Uncharacterized protein (EML4) in Cavia porcellus

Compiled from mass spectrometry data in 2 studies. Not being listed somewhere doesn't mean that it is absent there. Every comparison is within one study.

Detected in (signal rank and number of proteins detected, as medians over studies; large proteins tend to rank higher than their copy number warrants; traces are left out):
* sclera: rank 900 of 6100 (1 study)
* retina: rank 1400 of 6600 (1 study)
* choroid: rank 1500 of 6700 (1 study)

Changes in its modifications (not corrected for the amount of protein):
* S138 phosphorylation (XP_013011345.1): left ventricle free wall of guinea pig hearts | aortic constriction plus isoproterenol heart failure vs sham control | 1.5-fold higher (n=4)